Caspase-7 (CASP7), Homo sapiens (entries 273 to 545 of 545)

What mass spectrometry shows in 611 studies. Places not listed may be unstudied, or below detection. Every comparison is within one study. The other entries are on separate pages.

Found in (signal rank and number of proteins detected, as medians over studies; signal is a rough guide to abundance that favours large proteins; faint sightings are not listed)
Merkel cell carcinoma xenograft tumor (Homo sapiens with Mus musculus): rank 4500 of 11000 (1 study)
low-grade serous ovarian carcinoma cell lines: rank 3300 of 5500 (1 study)
A549-ACE2 cells (Homo sapiens with Severe acute respiratory syndrome coronavirus 2): rank 3400 of 6000 (2 studies)
MD55A3 cells: rank 3900 of 7700 (1 study)
HPAC cells: rank 3500 of 6100 (1 study)
AC16 cells: rank 3600 of 6500 (2 studies, 3400 to 3700)
T-REx-293 cells: rank 3700 of 7100 (2 studies, 3300 to 4200)
kidney: rank 3600 of 6400 (1 study)
SK-MEL-28 cells: rank 4600 of 11000 (1 study)
SUM159PT cells: rank 3300 of 5600 (5 studies, 1900 to 3400)
Huh7 cells (Homo sapiens with MERS coronavirus): rank 3700 of 6900 (1 study)
HMC3 cells: rank 4000 of 8100 (2 studies, 2600 to 5500)
A549-ACE2 cells: rank 3500 of 6000 (2 studies, 3100 to 3900)
HEK293A cells: rank 3000 of 4400 (1 study)
HPNE cells: rank 3200 of 4900 (1 study)
1321N1 cells: rank 4700 of 11000 (1 study)
MRC-5 cells (Homo sapiens with Simian adenovirus Y25 with Severe acute respiratory syndrome coronavirus 2): rank 3500 of 5900 (1 study)
Mast97 cells: rank 4200 of 8700 (1 study)
skin fibroblasts: rank 3700 of 6800 (2 studies, 3100 to 4400)
bone marrow plasma cells: rank 3200 of 4900 (2 studies, 2500 to 3900)
OCI-Ly1 cells: rank 4000 of 7900 (1 study)
hESC-derived organoids: rank 3900 of 7200 (1 study)
cholangiocytes: rank 3900 of 7500 (1 study)
dermal microvascular endothelial cells: rank 3700 of 6500 (1 study)
SK-MEL-2 cells: rank 4100 of 8000 (1 study)
NALM-6 cells: rank 4100 of 8100 (1 study)
U937 cells: rank 3800 of 6800 (2 studies, 3600 to 4100)
vertebra bone marrow: rank 3400 of 5400 (1 study)
luminal progenitor cells: rank 3500 of 5800 (1 study)
SH-SY5Y cells: rank 4300 of 8600 (8 studies, middle half 3300 to 4400)
myocardium: rank 3600 of 6000 (1 study)
GP2d cells: rank 3600 of 6200 (1 study)
HaCaT cells: rank 4200 of 8400 (3 studies, 3000 to 4400)
COR-L24 cells: rank 4300 of 8500 (1 study)
JeKo-1 cells: rank 3500 of 5500 (1 study)
TEX cells: rank 3800 of 6800 (1 study)
peripheral blood mononuclear cells: rank 3700 of 6300 (3 studies, 3300 to 4100)
MRC-5 cells: rank 3600 of 5900 (1 study)
LS1034 cells: rank 4200 of 7900 (1 study)
GAMG cells: rank 3900 of 7000 (2 studies, 3400 to 4400)
fibroblasts (Homo sapiens with human cytomegalovirus): rank 3800 of 6600 (1 study)
KCNR cells: rank 4400 of 8700 (1 study)
Huh7 cells (Homo sapiens with Severe acute respiratory syndrome coronavirus 2): rank 3700 of 5900 (2 studies, 2700 to 4600)
IGROV1 cells: rank 3400 of 5200 (1 study)
synovial membrane: rank 4000 of 7000 (1 study)
2-cell embryo: rank 3700 of 6100 (1 study)
ML-2 cells: rank 3600 of 5800 (1 study)
OVCAR-8 cells: rank 3900 of 6600 (1 study)
renal proximal tubular epithelial cells (Homo sapiens with BK polyomavirus): rank 4100 of 7500 (1 study)
myotubes: rank 3300 of 4800 (1 study)
293T cells (Homo sapiens with Severe acute respiratory syndrome coronavirus 2): rank 4200 of 7600 (1 study)
JHOC-5 cells: rank 4000 of 6900 (2 studies, 3500 to 4500)
cultured cancer cells: rank 4400 of 8300 (1 study)
synovial fibroblasts: rank 3700 of 6000 (1 study)
EA.hy926 cells: rank 4300 of 7900 (2 studies, 4000 to 4600)
DU145 cells: rank 3800 of 6000 (1 study)
293T cells: rank 4300 of 7600 (1 study)
RKO cells: rank 4200 of 7300 (3 studies, 3700 to 4200)
HFFF-TERT fibroblasts (Homo sapiens with Human betaherpesvirus 5): rank 3900 of 6200 (1 study)
differentiated neural progenitor cells: rank 3800 of 5900 (1 study)
breast: rank 4000 of 6600 (2 studies, 3500 to 4500)
urothelial cells (Homo sapiens with BK polyomavirus): rank 4300 of 7500 (1 study)
organotypic epidermis: rank 4100 of 6700 (1 study)
pancreatic islets: rank 4100 of 6900 (1 study)
cerebral organoids: rank 4100 of 6900 (2 studies, 3400 to 4900)
OV231 cells: rank 4200 of 7200 (1 study)
SW620 cells: rank 4300 of 7300 (2 studies, 4100 to 4500)
SEM cells: rank 4500 of 8100 (1 study)
urothelial cells: rank 4300 of 7500 (1 study)
exocrine pancreas parenchyma: rank 3900 of 5900 (1 study)
A375R cells: rank 3800 of 5600 (1 study)
renal proximal tubular epithelial cells: rank 4400 of 7500 (1 study)
mesangial cells: rank 4200 of 6800 (1 study)
BT-474 cells: rank 4000 of 6100 (3 studies, 3300 to 4600)
LGG275 astrocytoma cells: rank 3700 of 5300 (1 study)
MFM223 and MDA-MB-231 cells: rank 4300 of 6900 (1 study)
Calu-3 cells: rank 4400 of 7400 (2 studies, 4100 to 4800)
HaCaT cells (Homo sapiens with Human alphaherpesvirus 1): rank 4200 of 6600 (1 study)
lentoid bodies: rank 4800 of 8700 (1 study)
OCI-AML2 cells: rank 4000 of 6100 (1 study)
U1 cells (Homo sapiens with Human immunodeficiency virus 1): rank 4200 of 6400 (1 study)
embryoid bodies: rank 4400 of 7200 (1 study)
cardiac organoids: rank 4200 of 6600 (1 study)
cultured breast cell line: rank 4300 of 6900 (1 study)
bone marrow mesenchymal stromal cells: rank 4000 of 5800 (1 study)
MM6 cells: rank 4000 of 5900 (1 study)
LNCaP AI cells: rank 4300 of 6700 (1 study)
LX-2 cells: rank 4500 of 7300 (2 studies, 4000 to 5000)
PL-21 cells: rank 4000 of 5700 (1 study)
SNU-423 cells: rank 4300 of 6600 (1 study)
SW480 cells: rank 4800 of 8200 (4 studies, 4600 to 5200)
iPSC-derived microglia: rank 4300 of 6700 (2 studies, 4200 to 4500)
SNU-C5 cells: rank 4700 of 8000 (1 study)
BLM cells: rank 4700 of 7700 (1 study)
jejunal enteroids: rank 4400 of 6700 (1 study)
SNU-C5 cells (Homo sapiens with Escherichia coli): rank 5100 of 9100 (1 study)
liver metastasis: rank 4500 of 7000 (1 study)
JJN-3 cells: rank 5000 of 8400 (1 study)
A549 cells (Homo sapiens with Simian adenovirus Y25 with Severe acute respiratory syndrome coronavirus 2): rank 4400 of 6400 (1 study)
Flp-In T-REx 293 cells: rank 5000 of 8300 (1 study)
U-87 MG cells: rank 4900 of 7900 (2 studies, 4400 to 5400)
MV4-11 cells: rank 5100 of 8400 (2 studies, 4900 to 5300)
NCI-H2030 cells: rank 4900 of 7900 (1 study)
kidney tubulointerstitium: rank 4600 of 6800 (1 study)
mobilized peripheral blood CD34+ cells: rank 5100 of 8300 (1 study)
NCI-H1975 cells: rank 5100 of 7900 (1 study)
WM239A cells: rank 4900 of 7200 (1 study)
IMR-90 cells: rank 5000 of 7500 (1 study)
articular chondrocytes: rank 5000 of 7200 (1 study)
D283 Med cells: rank 5700 of 9600 (1 study)
colon organoids: rank 5100 of 7500 (1 study)
SW1463 cells: rank 5600 of 8600 (1 study)
HT-1080 cells: rank 5600 of 8200 (1 study)
iPSC-derived dopaminergic neurons: rank 6000 of 8800 (1 study)

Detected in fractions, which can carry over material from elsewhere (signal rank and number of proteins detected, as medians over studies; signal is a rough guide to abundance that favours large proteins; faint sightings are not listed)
fibroblasts, cytosol (Homo sapiens with Murine respirovirus): rank 1500 of 5900 (1 study)
HEK293F cells, cytoplasm: rank 1600 of 5700 (1 study)
fibroblasts, cytosol: rank 1700 of 6100 (1 study)

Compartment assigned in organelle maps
cytosol: U2OS cells, Flp-In 293 cells, HEK293 cells, SGBS adipocytes, SGBS preadipocytes, A549 cells

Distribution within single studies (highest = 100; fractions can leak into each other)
soft tissue cancer cell lines 100, autonomic ganglia cancer cell lines 86, bone cancer cell lines 84, haematopoietic and lymphoid cancer cell lines 80, down to pleura cancer cell lines 31
HCC70 cells 100, HCC1954 cells 97, LCC2 cells 88, HCC1187 cells 79, down to BT-549 cells 42
T47D cells 100, MCF7 cells 69, HCC1419 cells 68, MDA-MB-157 cells 67, down to BT-20 cells 46
SUM185PE cells 100, MDA-MB-453 cells 65, HCC1937 cells 61, MDA-MB-231 cells 57, down to HCC2157 cells 27
foreskin fibroblasts 100, embryoid bodies 33, induced pluripotent stem cells 23
HT-29 cells 100, induced pluripotent stem cells 13, RKO cells 11
foreskin fibroblasts 100, embryoid bodies 81, embryonic stem cells 31
SD-1 cells 100, SKM-1 cells 98, SET-2 cells 93, KG-1a cells 79, down to EOL-1 cells 14
380 cells 100, COG-LL-394h cells 92, NALM-6 cells 80, COG-LL-402h cells 80, down to MN-60 cells 39
COR-L24 cells 100, KYSE-270 cells 19, SU.86.86 cells 14
HUVEC 100, iPSC-derived endothelial cells 21, induced pluripotent stem cells 8
HCT116 cells 100, U2OS cells 89, RPE1 cells 60, HEK293T cells 56
SNU-387 cells 100, HepG2 cells 74, HuH-1 cells 59, Huh7 cells 54, down to HuH-6 cells 30
LPS141 cells 100, MCF7 cells 94, A431 cells 90, Jurkat cells 83, down to NCI-H1975 cells 27
Panc 10.05 cells 100, HPAC cells 64, PANC-1 cells 42, MIA PaCa-2 cells 25, down to AsPC-1 cells 14
SNU-387 cells 100, HepG2 cells 75, HuH-1 cells 60, Huh7 cells 54, down to Huh-6 cells 31
SK-OV-3 cells 100, NIH:OVCAR-3 cells 86, CaOV3 cells 63, A2780 cells 57, down to OVSAHO cells 14
fractions of neural stem cells: cytosol 100, whole 87, nucleus 38
NOMO-1 cells 100, MOLM-16 cells 53, K562 cells 8

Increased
actinomycin D + nutlin-3a vs untreated, in human A549 lung carcinoma cells (lysate): 2.2-fold (n=3)
NS1 G184R vs NS1 G184 virus (F103/M106 background), in human A549 cells: 1.8-fold (n=6)
interferon alpha (500 U/mL, 16 h) vs untreated, in eGFP-expressing cells, in human A549 cells with doxycycline-induced expression of a V5-tagged protein: 2.6-fold (n=3)
influenza A virus infection (18 h) vs mock, in human A549 cells: 1.5-fold (n=3)
wild-type IFN-beta 10x vs mock, in human A549 lung epithelial cells carrying an ISG15-promoter Renilla reporter (AIR cells): 2-fold (n=3)
IFN-beta deltaS13 1x vs mock, in human A549 lung epithelial cells carrying an ISG15-promoter Renilla reporter (AIR cells): 1.6-fold (n=3)
IFN-beta deltaS13 10x vs mock, in human A549 lung epithelial cells carrying an ISG15-promoter Renilla reporter (AIR cells): 2.6-fold (n=3)
nsp15 H235A EndoU mutant vs wild-type SARS-CoV-2 (72 h), in human stem cell-derived lung alveolar type II epithelial cells: 1.7-fold (n=3)
SARS-CoV-2 infection vs mock, in primary human brain astrocytes cultured from healthy cortical tissue: 1.7-fold (n=3)
HIV-1 and SARS-CoV-2 co-infection vs mock, in primary human brain astrocytes cultured from healthy cortical tissue: 1.4-fold (n=3)
EBV infection (4 days) vs uninfected, in primary B cells isolated from human peripheral blood and cultured: 1.5-fold (n=3)
EBV infection (7 days) vs uninfected, in primary B cells isolated from human peripheral blood and cultured: 1.6-fold (n=3)
EBV infection (14 days) vs uninfected, in primary B cells isolated from human peripheral blood and cultured: 1.7-fold (n=3)
EBV infection (28 days) vs uninfected, in primary B cells isolated from human peripheral blood and cultured: 1.8-fold (n=3)
interferon gamma vs untreated, in cultured human brain endothelial cells: 1.7-fold (n=3)
triple-negative breast tumor vs matched adjacent non-tumor tissue, in surgically resected breast tissue from patients with triple-negative breast cancer: 2.5-fold (n=9)
TNFa-mix vs untreated, in human Caco-2 cells: 1.6-fold (n=6)
SARS-CoV-2 infection (24 h) vs mock, in human Calu-3 cells: 1.4-fold (n=3)
ancestral SARS-CoV-2 (7 days) vs not infected, in human Calu-3 lung adenocarcinoma cells: 1.4-fold (n=3)
alpha variant SARS-CoV-2 (7 days) vs not infected, in human Calu-3 lung adenocarcinoma cells: 1.5-fold (n=3)
STBD1 siRNA knockdown vs control siRNA, in human clear cell renal cell carcinoma (ccRCC) cell line cells: 1.7-fold (n=3)
differentiated cells vs stem cells, in differentiated epithelial cells of human colon organoids grown in vitro vs stem cells of human colon organoids grown in vitro: 2.4-fold (n=3)
interferon gamma (600 ng/ml, 48 h) vs DMSO vehicle control, in colorectal cancer patient-derived organoid cells expanded in culture: 2.4-fold (n=3)
rosiglitazone vs solvent control, in adipocytes differentiated in culture from stromal vascular fraction cells of human subcutaneous adipose tissue: 1.8-fold (n=7)
embryoid bodies vs iPSCs, in embryoid bodies differentiated from human hi12 iPSCs vs human hi12 induced pluripotent stem cells: 1.4-fold (n=3)
embryoid body differentiation vs undifferentiated stem cells, in embryoid bodies differentiated from human H9 embryonic stem cells vs human H9 embryonic stem cells: 2.6-fold (n=3)
embryoid body differentiation vs undifferentiated stem cells, in embryoid bodies differentiated from human HS980 embryonic stem cells vs human HS980 embryonic stem cells: 1.8-fold (n=3)
Barrett's esophagus vs normal esophagus, in esophageal biopsies from humans: 2.8-fold (n=5)
neoplastic parenchyma vs histologically healthy acinar parenchyma, in microdissected parenchymal regions of pancreas from pancreatic ductal adenocarcinoma patients: 1.8-fold (n=9)
HSV-1 infection 72 h vs 0 h, in human gingival fibroblasts cultured in vitro: 1.6-fold (n=3)
YRDC knockdown vs control knockdown, both in high threonine medium, in human GSC456 glioblastoma stem cells: 1.5-fold (n=4)
IFNα2a vs untreated, in USP18 knockout, in human HAP1 cells: quantified only in KO + IFN (n=3)
CSC-enriched spheroids in serum-free 3D culture vs adherent parental cells in serum-containing medium, in human HCT116 colorectal cancer cells: 2.3-fold (n=3)
AAV5 triple transfection (72 h) vs mock transfection, in human FreeStyle 293-F (HEK293) suspension cells: 1.5-fold (n=3)
MLN4924 (2 µM, 24 h) vs DMSO, in human HEK293T cells: 1.7-fold (n=3)
HCMV infection (48 h) vs mock, in wild-type cells, in human HFF-1 foreskin fibroblasts: 2.3-fold (n=4)
25 µM mitragynine (24 h) vs DMSO vehicle, in human HT-29 colorectal adenocarcinoma cells: 1.6-fold (n=5)
50 µM mitragynine (24 h) vs DMSO vehicle, in human HT-29 colorectal adenocarcinoma cells: 1.5-fold (n=5)
serum starvation (0.01% FBS, 1 day) vs complete medium, in proliferative early-passage human IMR90 lung fibroblasts: 1.5-fold (n=3)
day 2 vs day 0 of neuronal differentiation, in H9 human embryonic stem cells differentiating into induced neurons by NGN2 induction: 1.8-fold (n=2)
day 4 vs day 0 of neuronal differentiation, in H9 human embryonic stem cells differentiating into induced neurons by NGN2 induction: 1.6-fold (n=2)
day 6 vs day 0 of neuronal differentiation, in H9 human embryonic stem cells differentiating into induced neurons by NGN2 induction: 1.7-fold (n=2)
day 8 vs day 0 of neuronal differentiation, in H9 human embryonic stem cells differentiating into induced neurons by NGN2 induction: 2-fold (n=2); this study has 2 more such comparisons
JC polyomavirus infection (day 21) vs mock infection, in small extracellular vesicles from the supernatant of human iPSC-derived astrocytes: 1.6-fold (n=4)
day 60 vs day 5 of maturation, wild type, in human iPSC-derived cardiomyocytes: 25-fold (n=3)
day 60 vs day 5 of maturation, cTnC D65A mutant, in human iPSC-derived cardiomyocytes: 8-fold (n=3)
iPSC-derived endothelial cells (day 21) vs undifferentiated iPSCs, in human iPSC-derived endothelial cells vs human induced pluripotent stem cells: 2.6-fold (n=3)
day 17 of differentiation vs day 0, in human induced pluripotent stem cells differentiated into keratinocytes in culture: 4.5-fold (n=5)
IFNγ plus LPS (48 h) vs untreated, in macrophages differentiated from human induced pluripotent stem cells: 2.4-fold (n=3)
IL-4 (48 h) vs untreated, in macrophages differentiated from human induced pluripotent stem cells: 2.5-fold (n=3)
day 21 of differentiation vs day 0 iPSCs, in human Ff-I01 iPSCs differentiated into hepatocyte-like cells in 2D culture: 4.6-fold (n=3)
basal-out suspension culture vs Matrigel culture, both in differentiation medium for 6 days, in human jejunal enteroids derived from adult stem cells: 5.1-fold (n=4)
apical-out suspension culture vs Matrigel culture, both in differentiation medium for 6 days, in human jejunal enteroids derived from adult stem cells: 7.8-fold (n=4)
CTL019 CAR-T cells (3 days) vs no CAR-T cells, non-targeting control, in human JeKo-1 mantle cell lymphoma cells with CRISPR activation: 2.1-fold (n=3)
long-term estrogen-deprived (LTED) vs parental, both serum-starved and unstimulated, in human MCF7 breast cancer cells: 1.6-fold (n=3)
palbociclib (7 days) vs DMSO, in serum-containing medium, in human MDA-MB-231 breast cancer cells: 1.6-fold (n=2)
palbociclib (7 days) vs DMSO, serum-free medium for the last 24 h, in human MDA-MB-231 breast cancer cells: 1.6-fold (n=3)
PMA (96 h) vs untreated, in human MO3.13 oligodendroglial cell line: 1.5-fold (n=3)
M1 polarization (LPS + IFN-gamma) vs M2 polarization (IL-4 + IL-13), in in vitro polarized macrophages derived from blood monocytes of healthy donors: 2.2-fold (n=3)
IFN-γ (24 h) vs no IFN-γ, both with negative control siRNA, in human NCI-H1944 lung adenocarcinoma cells: 1.6-fold (n=3)
IFN-γ (48 h) vs no IFN-γ, both with negative control siRNA, in human NCI-H1944 lung adenocarcinoma cells: 1.7-fold (n=3)
IFN-γ (24 h) vs no IFN-γ, both with PTP4A1 siRNA, in human NCI-H1944 lung adenocarcinoma cells: 1.7-fold (n=3)
IFN-γ (48 h) vs no IFN-γ, both with PTP4A1 siRNA, in human NCI-H1944 lung adenocarcinoma cells: 1.6-fold (n=3)
RMC-7977 (168 h) vs DMSO, in human PANC-1 pancreatic cancer cells: 1.7-fold (n=3)
P3H1 siRNA vs control siRNA, in human PANC-1 pancreatic cancer cells: 2.5-fold (n=3)
palbociclib 6 days vs 2 days, in human RPE1 cells arrested in G1 with palbociclib: 1.5-fold (n=3)
rosiglitazone vs DMSO (4 days), in in vitro differentiated human SGBS adipocytes: 2-fold (n=4)
10 µM TBBPS vs DMSO (4 days), in in vitro differentiated human SGBS adipocytes: 1.5-fold (n=4)
rosiglitazone vs DMSO (8 days), in in vitro differentiated human SGBS adipocytes: 2.2-fold (n=3)
retinoic acid then retinoic acid plus TPA in 10% FBS for 6 days vs undifferentiated, in human SH-SY5Y neuroblastoma cells: 2.3-fold (n=3)
retinoic acid in 3% FBS for 6 days vs undifferentiated, in human SH-SY5Y neuroblastoma cells: 2.7-fold (n=3)
retinoic acid then retinoic acid plus TPA in 3% FBS for 6 days vs undifferentiated, in human SH-SY5Y neuroblastoma cells: 2.8-fold (n=3)
IFNγ priming vs no priming, both infected with EPEC-0 for 2 h, in human SNU-C5 colorectal cancer cells: 2-fold (n=2)
IFNγ priming vs no priming, both infected with EPEC-1 for 2 h, in human SNU-C5 colorectal cancer cells: 2-fold (n=2)
periprosthetic joint infection vs non-infectious arthroplasty failure, in sonicate fluid from arthroplasty components removed at revision surgery from people: 2.1-fold (n=24)
heat-inactivated MVA (12 h) vs mock-infected (12 h), in PMA-differentiated human THP-1 macrophages: 1.3-fold (n=2)
PMA-differentiated M0 macrophages vs undifferentiated THP-1 monocytes, in PMA-differentiated human THP-1 macrophages vs human THP-1 cells: 1.5-fold (n=3)
M1-like polarization (IFN-gamma + LPS) vs M0 macrophages, in PMA-differentiated human THP-1 macrophages: 1.5-fold (n=3)
2% DMSO vs N2B27 medium without DMSO, in human naive pluripotent stem cells differentiated in 2D culture toward trophectoderm: 2.2-fold
BAP1 overexpression vs control, in trophoblast organoids derived from human trophoblast stem cells: 1.8-fold (n=3)
DON vs untreated, in human U1 promonocytic cells latently infected with HIV-1: 1.4-fold (n=3)
DON plus prostratin vs untreated, in human U1 promonocytic cells latently infected with HIV-1: 1.5-fold (n=3)
etoposide-resistant WERI-ETOR vs parental WERI-RB1, in human WERI-RB1 retinoblastoma cells: 2.2-fold (n=5)

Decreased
22Rv1 prostate cancer cells vs benign RWPE-1 cells, both in MEM, in human 22Rv1 prostate cancer cells vs human RWPE-1 benign prostate epithelial cells: 3.3-fold (n=3)
ITM2B knockdown vs control, in migrasomes purified from human 786-O renal carcinoma cells: 2-fold (n=3)
BRAF-inhibitor-resistant A375R vs parental A375, both DMSO-treated, in BRAF-inhibitor-resistant human A375R melanoma cells selected with PLX4032 vs human A375 melanoma cells: 1.6-fold (n=4)
dexamethasone (1 µM, 48 h) vs untreated, in human A549 lung adenocarcinoma cells: 1.6-fold (n=4)
colorectal cancer tumor vs adjacent normal tissue, in colon tissue from colorectal cancer patients: 1.5-fold (n=45)
E326K GCase overexpression vs empty vector, in human Flp-In T-REx HEK293 cells inducibly expressing V5-FLAG-tagged GCase or empty vector: 1.3-fold (n=2)
L444P GCase overexpression vs empty vector, in human Flp-In T-REx HEK293 cells inducibly expressing V5-FLAG-tagged GCase or empty vector: 1.3-fold (n=2)
day 7 of neuronal induction vs undifferentiated iPSCs, in human iPSC-derived cells carrying doxycycline-inducible NGN2, cultured feeder-free: 3.1-fold (n=3)
day 14 of neuronal induction vs undifferentiated iPSCs, in human iPSC-derived cells carrying doxycycline-inducible NGN2, cultured feeder-free: 2.5-fold (n=3)
iPSC 201B7 vs parental dermal fibroblasts, in human induced pluripotent stem cells 201B7 vs human dermal fibroblasts HDF1388 in culture: 6.4-fold (n=3)
PUM2 siRNA vs non-targeting siRNA, in human KGN granulosa tumor cells: 1.6-fold (n=3)
LNCaP prostate cancer cells vs benign RWPE-1 cells, both in MEM, in human LNCaP prostate cancer cells vs human RWPE-1 benign prostate epithelial cells: 2.1-fold (n=3)
stimulation (anti-CD3/CD28, IL-12, IL-18, 18 h) vs IL-2 only, in IL-2 expanded human MAIT cells isolated from blood and cultured: 1.8-fold (n=4)
doxycycline-induced EWSR1-FLI1 knockdown vs untreated, in human MHH-ES-1 Ewing sarcoma cells with doxycycline-inducible EWSR1-FLI1 shRNA: 1.5-fold (n=3)
acinar cell carcinoma vs normal, in formalin-fixed paraffin-embedded pancreas tissue from people: 1.7-fold (n=9)
PC3 prostate cancer cells vs benign RWPE-1 cells, both in MEM, in human PC3 prostate cancer cells vs human RWPE-1 benign prostate epithelial cells: 2.8-fold (n=3)
day 18 vs day 0 of neuronal induction, 3D culture, in human ReNcell neural stem cells differentiated into neurons: 1.6-fold (n=2)
KSFM vs MEM culture medium in RWPE-1 cells, in human RWPE-1 benign prostate epithelial cells: 1.5-fold (n=3)
differentiated vs undifferentiated, wild type, in human SH-SY5Y neuroblastoma cells: 3.2-fold (n=3)
abrocitinib 4 weeks vs before treatment, lesional skin, in skin tape strips from adults with moderate-to-severe atopic dermatitis, abrocitinib arm: 1.6-fold (n=11)
GPX1 shRNA knockdown vs non-targeting control shRNA, in human T-5H-FC#1 myxoid liposarcoma model cells transduced with lentiviral shRNA, grown as adherent monolayer cultures: 1.9-fold (n=3)
Nutlin-3a (24 h) vs DMSO, in RFX7 knock-out cells, in human U2OS osteosarcoma cells: 1.6-fold (n=10)
CPSF6 knockdown vs non-silencing control, both at 32 °C, in human U-2 OS osteosarcoma cells: 1.6-fold (n=4)
CPSF6 knockdown vs non-silencing control, both at 39 °C, in human U-2 OS osteosarcoma cells: 1.5-fold (n=4)

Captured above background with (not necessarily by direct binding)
AMP-Rlig1 pull-down vs bead control, unstressed cells, in pull-downs with recombinant AMP-Rlig1 from lysates of human HEK293 Rlig1-knockout cells vs pull-downs with beads alone from lysates of human HEK293 Rlig1-knockout cells: quantified only in AMP-Rlig1 (n=3)
Af1521 beads vs empty beads, with wild-type PARP14 expressed, in Af1521 macrodomain pull-downs from human HEK293T cells expressing YFP-PARP14 vs empty control-bead pull-downs from human HEK293T cells expressing YFP-PARP14: quantified only in WT Af1521 (n=5, technical repeats)
FLAG-USP19 pull-down vs FLAG-MXRA8 pull-down, in anti-FLAG pull-downs from human HEK293T cells: quantified only in USP19 bait (n=4)

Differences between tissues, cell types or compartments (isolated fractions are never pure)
primary adipocytes vs stromal vascular fraction, in Homo sapiens: 1.7-fold lower (n=7)
nucleus vs cytosol, resting cells, in Homo sapiens CD4+ T cells: 4.2-fold lower (n=3)
membrane/organelle fraction vs cytosol, resting cells, in Homo sapiens CD4+ T cells: 3.1-fold lower (n=3)
nucleus vs cytoplasm in mock-infected cells, in Homo sapiens cultured cells: 26-fold higher (n=4)
fibroblasts vs iPSCs, in Homo sapiens: 4.3-fold higher (n=3)
foreskin fibroblasts vs H9 embryonic stem cells, in Homo sapiens: 3.1-fold higher (n=3)
immortalized HCMEC/D3 cells vs primary HBMVEC, in Homo sapiens: 1.8-fold lower (n=3)
nuclear fraction vs cytoplasmic fraction, in Homo sapiens HEK293F cells: 4.3-fold lower (n=4)
HT-29 cells vs iPSCs, in Homo sapiens: 8.1-fold higher (n=3)
HUVECs vs iPSCs, in Homo sapiens: 7.9-fold higher (n=3)
hiPS cells vs HEK293 cells, both carrying inducible KRAB-dCas9, in Homo sapiens: 11-fold lower (n=3)
KURAMOCHI vs NIHOVCAR3 cells, in Homo sapiens: 3.4-fold lower (n=6)
KURAMOCHI vs CAOV3 cells, in Homo sapiens: 2.4-fold lower (n=6)
nucleus vs whole cell input, in human neural stem cells: 2.2-fold lower (n=4)
nucleus vs cytosol, in human neural stem cells: 2.6-fold lower (n=4)
islets vs exocrine tissue, non-pregnant, in Homo sapiens: 1.7-fold lower (n=6)

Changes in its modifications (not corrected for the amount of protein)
K177 acetylation (P55210): HDAC3 knockout with catalytically inactive HDAC3 vs wild type, in human HAP1 cells: 1.5-fold lower (n=3)
K38 acetylation (P55210): KANSL2 knockout vs wild type, in human JJN3 multiple myeloma cells: 1.5-fold lower (n=4)
K66 acetylation (P55210): HDAC3 knockout with catalytically inactive HDAC3 vs wild type, in human HAP1 cells: 1.5-fold lower (n=3)
K99 acetylation (P55210): HDAC3 knockout with catalytically inactive HDAC3 vs wild type, in human HAP1 cells: 1.4-fold lower (n=3)
S16 phosphorylation (P55210): activation for 15 min vs unstimulated, in human Jurkat T cells: 1.5-fold lower (n=3)
S34 phosphorylation (P55210): 10% serum (10 min) vs untreated, in human BT-474 cells: 2.9-fold lower (n=4)
S37 phosphorylation (P55210): 30 min anti-IgM stimulation vs unstimulated, both with DMSO solvent, in human BL-2 Burkitt lymphoma cells: 1.8-fold higher (n=2)
S37 phosphorylation (P55210): DYRK1B-SFB overexpression (doxycycline, 36 h) vs DYRK1B control line, in human RPE1 epithelial cells: 2.4-fold higher (n=2)
S37 phosphorylation (P55210): DYRK1A(WT)-SFB overexpression vs parental, in human RPE-1 retinal pigment epithelial cells: 1.5-fold lower (n=4)
S37 phosphorylation (P55210): kinase-dead DYRK1A(K188R)-SFB vs wild-type DYRK1A-SFB overexpression, in human RPE-1 retinal pigment epithelial cells: 1.6-fold higher (n=4)